PE 38:3

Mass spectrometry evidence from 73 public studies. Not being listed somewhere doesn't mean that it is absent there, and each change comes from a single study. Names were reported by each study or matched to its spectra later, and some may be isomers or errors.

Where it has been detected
  blood plasma (Homo sapiens)  8 studies
  liver (Mus musculus)  8 studies
  blood serum (Homo sapiens)  3 studies
  kidney (Mus musculus)  3 studies
  skeletal muscle (Mus musculus)  3 studies
  retina (Mus musculus)  3 studies
  sciatic nerve (Mus musculus)  3 studies
  blood plasma (Mus musculus)  3 studies
  Huh-7 Lok cells (Homo sapiens)  2 studies
  brain (Mus musculus)  2 studies
  ear skin (Mus musculus)  2 studies
  cerebral cortex (Mus musculus)  2 studies
  blood serum (Mus musculus)  2 studies
  right ventricle (Ovis aries)  2 studies
  eggs (Aedes albopictus)  1 study
  leaf (Arabidopsis thaliana)  1 study
  root (Arabidopsis thaliana)  1 study
  blood plasma (Canis lupus familiaris)  1 study
  skeletal muscle (Danio rerio)  1 study
  larva (Danio rerio)  1 study
  head (Drosophila melanogaster)  1 study
  whole body (Haemonchus contortus)  1 study
  HEK293 cells (Homo sapiens)  1 study
  white adipose tissue (Homo sapiens)  1 study
  Huh7 cells (Homo sapiens)  1 study
  GSC 8-11 cells (Homo sapiens)  1 study
  pancreatic cyst fluid (Homo sapiens)  1 study
  skeletal muscle (Homo sapiens)  1 study
  muscle (Homo sapiens)  1 study
  BT-549 cells (Homo sapiens)  1 study
  prostate (Homo sapiens)  1 study
  22Rv1 cells (Homo sapiens)  1 study
  BE(1)N cells (Homo sapiens)  1 study
  BE(2) cells (Homo sapiens)  1 study
  CHLA-122 cells (Homo sapiens)  1 study
  CHLA-136 cells (Homo sapiens)  1 study
  CHLA-15 cells (Homo sapiens)  1 study
  CHLA-20 cells (Homo sapiens)  1 study
  COG-N-144 cells (Homo sapiens)  1 study
  COG-N-145 cells (Homo sapiens)  1 study
  umbilical cord blood plasma (Homo sapiens)  1 study
  cord blood plasma (Homo sapiens)  1 study
  HOG cells (Homo sapiens)  1 study
  brain organoids (Homo sapiens)  1 study
  HEK293T cells (Homo sapiens)  1 study
  frontal cortex (Homo sapiens)  1 study
  A549 cells (Homo sapiens)  1 study
  C2C12 cells (Mus musculus)  1 study
  adrenal gland (Mus musculus)  1 study
  brown adipose tissue (Mus musculus)  1 study
  eye (Mus musculus)  1 study
  testis (Mus musculus)  1 study
  white adipose tissue (Mus musculus)  1 study
  dorsal root ganglion (Mus musculus)  1 study
  macrophages (Mus musculus)  1 study
  epididymal adipose tissue (Mus musculus)  1 study
  cecum (Mus musculus)  1 study
  cecum (Mus musculus with Bacteroides thetaiotaomicron)  1 study
  RAW264.7 cells (Mus musculus)  1 study
  entorhinal cortex (Mus musculus)  1 study
  primary visual cortex (Mus musculus)  1 study
  cortical neurons (Mus musculus)  1 study
  lung airways (Mus musculus)  1 study
  CH12 cells (Mus musculus)  1 study
  heart (Mus musculus)  1 study
  spinal cord (Mus musculus)  1 study
  lung (Mus musculus)  1 study
  mPDAC1 cells (Mus musculus)  1 study
  pancreatic cancer cells (Mus musculus)  1 study
  embryonic cerebral cortex (Mus musculus)  1 study
  feces (Mus musculus)  1 study
  blood plasma (Rattus norvegicus)  1 study
  distal colon (Rattus norvegicus)  1 study
  colon (Rattus norvegicus)  1 study
  intestinal neoplasm (Rattus norvegicus)  1 study
  adult female worms (Schistosoma mansoni)  1 study
  cultured cells (Trypanosoma brucei brucei)  1 study

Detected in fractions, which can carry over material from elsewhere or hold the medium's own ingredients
  corpus luteum, lipid droplets (Bos taurus)  1 study
  frontal cortex, extracellular vesicles (Homo sapiens)  1 study
  RAW264.7 cells, dense microsomes (Mus musculus)  1 study
  RAW264.7 cells, mitochondria (Mus musculus)  1 study
  RAW264.7 cells, nucleus (Mus musculus)  1 study
  RAW264.7 cells, plasma membrane (Mus musculus)  1 study
  skeletal muscle, mitochondria (Mus musculus)  1 study
  gastrocnemius muscle, mitochondria (Rattus norvegicus)  1 study

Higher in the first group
  adipose tissue of wild-caught male Mozambique tilapia from Loskop Dam; pansteatitis vs healthy, in males: 2x (n=9)
  blood plasma of mice; db/db diabetic vs db/m control: 2x (n=5)
  kidney of 8-10 week old male C57BL/6J mice; Fads2 knockout vs wild type: 2.2x (n=3)
  liver of 8-10 week old male C57BL/6J mice; Fads2 knockout vs wild type: 2.4x (n=3)
  liver of adult male C57BL/6J mice; serine/glycine-free high fat diet vs high fat diet, both with vehicle: 1.6x (n=12)
  KrasG12D; Trp53-null mouse pancreatic ductal adenocarcinoma cells (mPDAC1) cultured in RPMI-1640; lipid-depleted vs lipid-replete serum, in RPMI: 1.7x (n=3)
  testis of 8-10 week old male C57BL/6J mice; Fads2 knockout vs wild type: 2.9x (n=3)

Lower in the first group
  brain of Plp1-iCKO-Myrf mice; Sob-AM2 chow vs control chow in Cre-positive mice, 12 weeks after tamoxifen: 5.6x (n=8)
  brain of Plp1-iCKO-Myrf mice; Sob-AM2 chow vs control chow in Cre-positive mice, 18 weeks after tamoxifen: 3.8x (n=8)
  eye of 8-10 week old male C57BL/6J mice; Fads2 knockout vs wild type: 2.9x (n=3)
  feces of adult C57BL/6 mice; specific-pathogen-free microbiota vs germ-free: 1.8x (n=6)
  liver of TgL and TgLC transgenic mice injected with tamoxifen; TgLC (tamoxifen-induced LIF) vs TgL control, both fasted: 1.9x (n=8)
  liver of TgL and TgLC transgenic mice injected with tamoxifen; TgLC (tamoxifen-induced LIF) vs TgL control, both fed: 2.2x (n=8)
  femoral muscle of male C57BL/6J mice; aged (112 weeks) vs young (8 weeks): 2.1x (n=5)
  spinal cord of Plp1-iCKO-Myrf mice; Cre-positive (Myrf loss) vs Cre-negative, 18 weeks after tamoxifen: 1.5x (n=8)